Solanum lycopersicum LOC101251618, DUF642 domain-containing protein

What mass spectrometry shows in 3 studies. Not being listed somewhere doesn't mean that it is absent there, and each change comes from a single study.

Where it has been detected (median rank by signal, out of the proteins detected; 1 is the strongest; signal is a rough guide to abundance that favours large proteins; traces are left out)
* leaf: no. 1000 of 2100 (1 study)
* stamen: no. 1300 of 2100 (1 study)

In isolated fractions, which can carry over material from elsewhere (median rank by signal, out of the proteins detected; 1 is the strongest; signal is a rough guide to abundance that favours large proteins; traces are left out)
* phloem exudate: no. 180 of 1900 (1 study)